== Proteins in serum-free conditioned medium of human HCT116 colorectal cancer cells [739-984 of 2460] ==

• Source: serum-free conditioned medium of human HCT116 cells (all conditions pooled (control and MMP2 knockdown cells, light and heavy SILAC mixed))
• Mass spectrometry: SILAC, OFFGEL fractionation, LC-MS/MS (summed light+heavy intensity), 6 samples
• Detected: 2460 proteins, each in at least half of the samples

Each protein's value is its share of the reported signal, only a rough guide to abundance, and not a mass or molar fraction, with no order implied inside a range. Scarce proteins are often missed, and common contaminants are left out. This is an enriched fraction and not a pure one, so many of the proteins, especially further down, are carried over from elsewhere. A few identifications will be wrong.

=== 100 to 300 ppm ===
Symbol,Accession,Protein,Annotated in
ABHD14B,Q96IU4,Putative protein-lysine deacylase ABHD14B,cytoplasm and nucleus
ACO1,P21399,Cytoplasmic aconitate hydratase,cytoplasm and cytosol
ACTR1A,P61163,Alpha-centractin,cytoplasm and cytoskeleton
ADSS2,P30520,Adenylosuccinate synthetase isozyme 2,cytoplasm and mitochondrion
AIMP1,Q12904,Aminoacyl tRNA synthase complex-interacting multifunctional protein 1,nucleus and cytoplasm
AK1,P00568,Adenylate kinase isoenzyme 1,cytoplasm
ANG,P03950,Angiogenin,secreted and nucleus
ANXA6,P08133,Annexin A6,cytoplasm and melanosome
ATP5F1B,P06576,"ATP synthase F(1) complex subunit beta, mitochondrial",mitochondrion
B3GAT3,O94766,Galactosylgalactosylxylosylprotein 3-beta-glucuronosyltransferase 3,Golgi
B4GALT1,P15291,"Beta-1,4-galactosyltransferase 1",Golgi and cell membrane
BAG3,O95817,BAG family molecular chaperone regulator 3,nucleus and cytoplasm
BCLAF1,Q9NYF8,Bcl-2-associated transcription factor 1,cytoplasm and nucleus
C11orf54,Q9H0W9,Ester hydrolase C11orf54,nucleus and cytoplasm
C1R,P00736,Complement C1r subcomponent,secreted and cell surface
CA2,P00918,Carbonic anhydrase 2,cytoplasm and cell membrane
CAD,P27708,Multifunctional protein CAD,cytoplasm and nucleus
CANX,P27824,Calnexin,endoplasmic reticulum and mitochondrion
CAPN1,P07384,Calpain-1 catalytic subunit,cytoplasm and cell membrane
CAPNS1,P04632,Calpain small subunit 1,cytoplasm and cell membrane
CCN2,P29279,CCN family member 2,secreted and extracellular space
CD59,P13987,CD59 glycoprotein,cell membrane and secreted
CDV3,Q9UKY7,Protein CDV3 homolog,cytoplasm
CHST11,Q9NPF2,Carbohydrate sulfotransferase 11,Golgi
CIAPIN1,Q6FI81,Anamorsin,cytoplasm and nucleus
CKMT1A,P12532,"Creatine kinase U-type, mitochondrial",mitochondrion
CNBP,P62633,CCHC-type zinc finger nucleic acid binding protein,nucleus and cytoplasm
COPE,O14579,Coatomer subunit epsilon,cytoplasm and Golgi
COPS5,Q92905,COP9 signalosome complex subunit 5,cytoplasm and cytosol
CORO1C,Q9ULV4,Coronin-1C,cell membrane and cell projection
CRKL,P46109,Crk-like protein,
CRLF1,O75462,Cytokine receptor-like factor 1,secreted
CTSZ,Q9UBR2,Cathepsin Z,lysosome
CTTN,Q14247,Src substrate cortactin,cytoplasm and cytoskeleton
DDX21,Q9NR30,Nucleolar RNA helicase 2,nucleus and nucleolus
DNPEP,Q9ULA0,Aspartyl aminopeptidase,cytoplasm
DUT,P33316,"Deoxyuridine 5'-triphosphate nucleotidohydrolase, mitochondrial",nucleus and mitochondrion
EFNB1,P98172,Ephrin-B1,cell membrane and membrane raft
EFTUD2,Q15029,116 kDa U5 small nuclear ribonucleoprotein component,nucleus
EIF1,P41567,Eukaryotic translation initiation factor 1,cytoplasm
EIF4A3,P38919,Eukaryotic initiation factor 4A-III,nucleus and cytoplasm
EPHA2,P29317,Ephrin type-A receptor 2,cell membrane and cell projection
F10,P00742,Coagulation factor X,secreted
F1MCF8,F1MCF8,,
F1MI18,F1MI18,,
GALNT5,Q7Z7M9,Polypeptide N-acetylgalactosaminyltransferase 5,Golgi
GALNT6,Q8NCL4,Polypeptide N-acetylgalactosaminyltransferase 6,Golgi
GALNT7,Q86SF2,N-acetylgalactosaminyltransferase 7,Golgi
GAMT,Q14353,Guanidinoacetate N-methyltransferase,
GFUS,Q13630,GDP-L-fucose synthase,
GLRX3,O76003,Glutaredoxin-3,cytoplasm and cytosol
HAT1,O14929,Histone acetyltransferase type B catalytic subunit,nucleus and mitochondrion
HDAC2,Q92769,Histone deacetylase 2,nucleus and cytoplasm
HDGFL2,Q7Z4V5,Hepatoma-derived growth factor-related protein 2,nucleus and cytoplasm
HSPA13,P48723,Heat shock 70 kDa protein 13,microsome and endoplasmic reticulum
ICAM5,Q9UMF0,Intercellular adhesion molecule 5,membrane
IDE,P14735,Insulin-degrading enzyme,cytoplasm and cytosol
IGF2,P01344,Insulin-like growth factor 2,secreted
KHDRBS1,Q07666,"KH domain-containing, RNA-binding, signal transduction-associated protein 1",nucleus and cytoplasm
KPNA3,O00505,Importin subunit alpha-4,cytoplasm and nucleus
LACTB2,Q53H82,Endoribonuclease LACTB2,mitochondrion
LAP3,P28838,Cytosol aminopeptidase,cytoplasm
LGALS3,P17931,Galectin-3,cytoplasm and nucleus
LUC7L3,O95232,Luc7-like protein 3,nucleus
MANF,P55145,Mesencephalic astrocyte-derived neurotrophic factor,secreted and endoplasmic reticulum
MAPK1,P28482,Mitogen-activated protein kinase 1,cytoplasm and cytoskeleton
MATN2,O00339,Matrilin-2,secreted
MRTO4,Q9UKD2,mRNA turnover protein 4 homolog,nucleus and nucleolus
MVP,Q14764,Major vault protein,cytoplasm and nucleus
MYL12A/MYL12B/MYL9,P19105,Myosin regulatory light chain 12A,
NMT1,P30419,Glycylpeptide N-tetradecanoyltransferase 1,cytoplasm and cytosol
NQO1,P15559,NAD(P)H dehydrogenase [quinone] 1,cytoplasm and cytosol
PAPSS1,O43252,Bifunctional 3'-phosphoadenosine 5'-phosphosulfate synthase 1,
PDAP1,Q13442,28 kDa heat- and acid-stable phosphoprotein,
PDCD6,O75340,Programmed cell death protein 6,endoplasmic reticulum and cytoplasmic vesicle
PDGFC,Q9NRA1,Platelet-derived growth factor C,cytoplasm and cytosol
PDGFRL,Q15198,Platelet-derived growth factor receptor-like protein,secreted
PFN2,P35080,Profilin-2,cytoplasm and cytoskeleton
PGM3,O95394,Phosphoacetylglucosamine mutase,
PPIH,O43447,Peptidyl-prolyl cis-trans isomerase H,nucleus and cytoplasm
PPIL1,Q9Y3C6,Peptidyl-prolyl cis-trans isomerase-like 1,nucleus
PPP2CA,P67775,Serine/threonine-protein phosphatase 2A catalytic subunit alpha isoform,cytoplasm and nucleus
PPP3CA/PPP3CB,Q08209,Protein phosphatase 3 catalytic subunit alpha,cytoplasm and cell membrane
PPP3R1,P63098,Calcineurin subunit B type 1,cytoplasm and cytosol
PPP5C,P53041,Serine/threonine-protein phosphatase 5,nucleus and cytoplasm
PPT1,P50897,Palmitoyl-protein thioesterase 1,lysosome and secreted
PRSS22,Q9GZN4,Brain-specific serine protease 4,secreted
PSMC6,P62333,26S proteasome regulatory subunit 10B,cytoplasm and nucleus
PSMD7,P51665,26S proteasome non-ATPase regulatory subunit 7,
PSMG1,O95456,Proteasome assembly chaperone 1,cytoplasm and endoplasmic reticulum
PYGB,P11216,"Glycogen phosphorylase, brain form",
QDPR,P09417,Dihydropteridine reductase,
RBM8A,Q9Y5S9,RNA-binding protein 8A,nucleus and cytoplasm
RHOA,P61586,Transforming protein RhoA,cell membrane and cytoplasm
RNPEP,Q9H4A4,Aminopeptidase B,secreted
RPL11,P62913,Large ribosomal subunit protein uL5,nucleus and nucleolus
RPL21,P46778,Large ribosomal subunit protein eL21,cytoplasm and cytosol
RPL3,P39023,Large ribosomal subunit protein uL3,nucleus and nucleolus
RPS2,P15880,Small ribosomal subunit protein uS5,cytoplasm and nucleus
RPS7,P62081,Small ribosomal subunit protein eS7,cytoplasm and cytoskeleton
RTRAF,Q9Y224,"RNA transcription, translation and transport factor protein",nucleus and cytoplasm
S100A16,Q96FQ6,Protein S100-A16,nucleus and nucleolus
SAE1,Q9UBE0,SUMO-activating enzyme subunit 1,nucleus
SCRN1,Q12765,Secernin-1,cytoplasm
SEMA7A,O75326,Semaphorin-7A,cell membrane
SHTN1,A0MZ66,Shootin-1,perikaryon and cell projection
SNRNP200,O75643,U5 small nuclear ribonucleoprotein 200 kDa helicase,nucleus
SNRPF,P62306,Small nuclear ribonucleoprotein F,cytoplasm and cytosol
SNRPG/SNRPGP15,P62308,Small nuclear ribonucleoprotein G,cytoplasm and cytosol
SNU13,P55769,NHP2-like protein 1,nucleus and nucleolus
SORL1,Q92673,Sortilin-related receptor,Golgi and endosome membrane
SRM,P19623,Spermidine synthase,
SRRM1,Q8IYB3,Serine/arginine repetitive matrix protein 1,nucleus
SRSF2,Q01130,Serine/arginine-rich splicing factor 2,nucleus and nucleoplasm
STMN1,P16949,Stathmin,cytoplasm and cytoskeleton
SUMO1,P63165,Small ubiquitin-related modifier 1,nucleus and cytoplasm
TES,Q9UGI8,Testin,cytoplasm and cell junction
TFPI,P10646,Tissue factor pathway inhibitor,secreted and microsome membrane
TKFC,Q3LXA3,Triokinase/FMN cyclase,
TMOD3,Q9NYL9,Tropomodulin-3,cytoplasm and cytoskeleton
TPD52L2,O43399,Tumor protein D54,
TRA2B,P62995,Transformer-2 protein homolog beta,nucleus
TRAP1,Q12931,"Heat shock protein 75 kDa, mitochondrial",mitochondrion
TSNAX,Q99598,Translin-associated protein X,cytoplasm and perinuclear region
TSPAN6,O43657,Tetraspanin-6,membrane
UBA2,Q9UBT2,SUMO-activating enzyme subunit 2,cytoplasm and nucleus
UBA3,Q8TBC4,NEDD8-activating enzyme E1 catalytic subunit,
UBE2D3,P61077,Ubiquitin-conjugating enzyme E2 D3,cell membrane and endosome membrane
UFM1,P61960,Ubiquitin-fold modifier 1,nucleus and cytoplasm
UROD,P06132,Uroporphyrinogen decarboxylase,cytoplasm and cytosol
USP5,P45974,Ubiquitin carboxyl-terminal hydrolase 5,cytoplasm and stress granule
USP7,Q93009,Ubiquitin carboxyl-terminal hydrolase 7,nucleus and cytoplasm
VAPA,Q9P0L0,Vesicle-associated membrane protein-associated protein A,endoplasmic reticulum and cell membrane
VASN,Q6EMK4,Vasorin,membrane and secreted
VTA1,Q9NP79,Vacuolar protein sorting-associated protein VTA1 homolog,cytoplasm and endosome membrane
XPNPEP1,Q9NQW7,Xaa-Pro aminopeptidase 1,cytoplasm and cytosol
XRN2,Q9H0D6,5'-3' exoribonuclease 2,nucleus and nucleolus

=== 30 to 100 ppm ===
Gene name,Accession,Description,Annotated in
ABCE1,P61221,ATP-binding cassette sub-family E member 1,cytoplasm and mitochondrion
ACAT2,Q9BWD1,"Acetyl-CoA acetyltransferase, cytosolic",cytoplasm and cytosol
ACYP1,P07311,Acylphosphatase-1,
ADISSP,Q9GZN8,Adipose-secreted signaling protein,secreted
ANGPTL4,Q9BY76,Angiopoietin-related protein 4,secreted and extracellular space
AP1B1,Q10567,AP-1 complex subunit beta-1,Golgi and cytoplasmic vesicle
AQR,O60306,RNA helicase aquarius,nucleus and nucleoplasm
ARF6,P62330,ADP-ribosylation factor 6,cytoplasm and cytosol
ARRDC1,Q8N5I2,Arrestin domain-containing protein 1,cell membrane
ATP6V1A,P38606,V-type proton ATPase catalytic subunit A,cytoplasm and cytosol
BLVRA,P53004,Biliverdin reductase A,cytoplasm and cytosol
BROX,Q5VW32,BRO1 domain-containing protein BROX,nucleus
CAST,P20810,Calpastatin,
CD2AP,Q9Y5K6,CD2-associated protein,cytoplasm and cytoskeleton
CDCP1,Q9H5V8,CUB domain-containing protein 1,cell membrane and secreted
CIRBP,Q14011,Cold-inducible RNA-binding protein,nucleus and nucleoplasm
COPZ1,P61923,Coatomer subunit zeta-1,cytoplasm and Golgi
CORO1B,Q9BR76,Coronin-1B,cytoplasm and cytoskeleton
DCTN2,Q13561,Dynactin subunit 2,cytoplasm and cytoskeleton
DDR1,Q08345,Epithelial discoidin domain-containing receptor 1,cell membrane and secreted
DDX1,Q92499,ATP-dependent RNA helicase DDX1,nucleus and cytoplasm
DDX6,P26196,Probable ATP-dependent RNA helicase DDX6,cytoplasm and p-body
DEK,P35659,Protein DEK,nucleus
DNAJA1,P31689,DnaJ homolog subfamily A member 1,membrane and cytoplasm
DNAJB11,Q9UBS4,DnaJ homolog subfamily B member 11,endoplasmic reticulum
DNAJC9,Q8WXX5,DnaJ homolog subfamily C member 9,nucleus and cytoplasm
DNPH1,O43598,5-hydroxymethyl-dUMP N-hydrolase,cytoplasm and nucleus
DYNLRB1/DYNLRB2,Q9NP97,Dynein light chain roadblock-type 1,cytoplasm and cytoskeleton
EIF2A,Q9BY44,Eukaryotic translation initiation factor 2A,
EIF4B,P23588,Eukaryotic translation initiation factor 4B,
EIF4E,P06730,Eukaryotic translation initiation factor 4E,cytoplasm and p-body
EXOSC7,Q15024,Exosome complex component RRP42,nucleus and nucleolus
FBXO2,Q9UK22,F-box only protein 2,cytoplasm and microsome membrane
FLNC,Q14315,Filamin-C,cytoplasm and membrane
FSTL3,O95633,Follistatin-related protein 3,secreted and nucleus
FUCA2,Q9BTY2,Plasma alpha-L-fucosidase,secreted
FURIN,P09958,Furin,Golgi and cell membrane
GAA,P10253,Lysosomal alpha-glucosidase,lysosome
GALNT1,Q10472,Polypeptide N-acetylgalactosaminyltransferase 1,Golgi and secreted
GLUD1/GLUD2,P00367,"Glutamate dehydrogenase 1, mitochondrial",mitochondrion and endoplasmic reticulum
GMFB,P60983,Glia maturation factor beta,
GRN,P28799,Progranulin,secreted and lysosome
GRPEL1,Q9HAV7,"GrpE protein homolog 1, mitochondrial",mitochondrion
GTF2F1,P35269,General transcription factor IIF subunit 1,nucleus
HMBS,P08397,Porphobilinogen deaminase,cytoplasm and cytosol
HNRNPM,P52272,Heterogeneous nuclear ribonucleoprotein M,nucleus and nucleolus
JPT1,Q9UK76,Jupiter microtubule associated homolog 1,nucleus and cytoplasm
LHPP,Q9H008,Phospholysine phosphohistidine inorganic pyrophosphate phosphatase,cytoplasm and nucleus
LRRFIP1,Q32MZ4,Leucine-rich repeat flightless-interacting protein 1,nucleus and cytoplasm
MKI67,P46013,Proliferation marker protein Ki-67,chromosome and nucleus
MYH2/MYH1,Q9UKX2,Myosin-2,cytoplasm and myofibril
MYL1/MYL3,P05976,"Myosin light chain 1/3, skeletal muscle isoform",
NAA15,Q9BXJ9,"N-alpha-acetyltransferase 15, NatA auxiliary subunit",cytoplasm and nucleus
NAE1,Q13564,NEDD8-activating enzyme E1 regulatory subunit,cell membrane
NIT2,Q9NQR4,Omega-amidase NIT2,cytoplasm
NT5DC1,Q5TFE4,5'-nucleotidase domain-containing protein 1,
OS9,Q13438,Protein OS-9,endoplasmic reticulum
PACSIN2,Q9UNF0,Protein kinase C and casein kinase substrate in neurons protein 2,cytoplasm and cytoskeleton
PCNP,Q8WW12,PEST proteolytic signal-containing nuclear protein,nucleus
PEPD,P12955,Xaa-Pro dipeptidase,
PGP,A6NDG6,Glycerol-3-phosphate phosphatase,
PHGDH,O43175,D-3-phosphoglycerate dehydrogenase,
PLPBP,O94903,Pyridoxal phosphate homeostasis protein,
PPIL3,Q9H2H8,Peptidyl-prolyl cis-trans isomerase-like 3,
PPME1,Q9Y570,Protein phosphatase methylesterase 1,
PSIP1,O75475,PC4 and SFRS1-interacting protein,nucleus
PSMC1,P62191,26S proteasome regulatory subunit 4,cytoplasm and nucleus
PSMD13,Q9UNM6,26S proteasome non-ATPase regulatory subunit 13,
PSMD4,P55036,26S proteasome non-ATPase regulatory subunit 4,
PSMD6,Q15008,26S proteasome non-ATPase regulatory subunit 6,
PTPA,Q15257,Serine/threonine-protein phosphatase 2A activator,cytoplasm and nucleus
PTPRG,P23470,Receptor-type tyrosine-protein phosphatase gamma,membrane
QSOX2,Q6ZRP7,Sulfhydryl oxidase 2,membrane and secreted
RANGAP1,P46060,Ran GTPase-activating protein 1,cytoplasm and nucleus
RNASE4,P34096,Ribonuclease 4,secreted
RNPS1,Q15287,RNA-binding protein with serine-rich domain 1,nucleus and cytoplasm
RO60,P10155,RNA-binding protein RO60,cytoplasm
RPA2,P15927,Replication protein A 32 kDa subunit,nucleus and pml body
RPA3,P35244,Replication protein A 14 kDa subunit,nucleus
RPRD1B,Q9NQG5,Regulation of nuclear pre-mRNA domain-containing protein 1B,nucleus
RPS17,P08708,Small ribosomal subunit protein eS17,cytoplasm and nucleus
RRM1,P23921,Ribonucleoside-diphosphate reductase large subunit,cytoplasm
SAMD9L,Q8IVG5,Sterile alpha motif domain-containing protein 9-like,early endosome and mitochondrion
SARS1,P49591,"Serine--tRNA ligase, cytoplasmic",cytoplasm and nucleus
SCFD1,Q8WVM8,Sec1 family domain-containing protein 1,cytoplasm and endoplasmic reticulum
SDC4,P31431,Syndecan-4,membrane and secreted
SF3A2,Q15428,Splicing factor 3A subunit 2,nucleus
SF3B4,Q15427,Splicing factor 3B subunit 4,nucleus
SF3B5,Q9BWJ5,Splicing factor 3B subunit 5,nucleus
SHMT1,P34896,"Serine hydroxymethyltransferase, cytosolic",cytoplasm
SMARCC1,Q92922,SWI/SNF complex subunit SMARCC1,nucleus and cytoplasm
SMU1,Q2TAY7,WD40 repeat-containing protein SMU1,cytoplasm and nucleus
SNRNP70,P08621,U1 small nuclear ribonucleoprotein 70 kDa,nucleus and nucleoplasm
SNRPE,P62304,Small nuclear ribonucleoprotein E,cytoplasm and cytosol
SNX2,O60749,Sorting nexin-2,early endosome membrane and cell projection
SRP9,P49458,Signal recognition particle 9 kDa protein,cytoplasm
SSBP1,Q04837,"Single-stranded DNA-binding protein, mitochondrial",mitochondrion
SUPT5H,O00267,Transcription elongation factor SPT5,nucleus
TGFBR3,Q03167,Transforming growth factor beta receptor type 3,cell membrane and secreted
TMSB10,P63313,Thymosin beta-10,cytoplasm and cytoskeleton
TNPO1,Q92973,Transportin-1,cytoplasm and nucleus
TP53BP1,Q12888,TP53-binding protein 1,nucleus and chromosome
TRIM72,Q6ZMU5,Tripartite motif-containing protein 72,cell membrane and sarcolemma
UBE2H,P62256,Ubiquitin-conjugating enzyme E2 H,
UBE2V1,Q13404,Ubiquitin-conjugating enzyme E2 variant 1,nucleus
UCHL3,P15374,Ubiquitin carboxyl-terminal hydrolase isozyme L3,cytoplasm
UGGT1,Q9NYU2,UDP-glucose:glycoprotein glucosyltransferase 1,endoplasmic reticulum
VPS29,Q9UBQ0,Vacuolar protein sorting-associated protein 29,cytoplasm and membrane
WDR77,Q9BQA1,Methylosome protein WDR77,nucleus and cytoplasm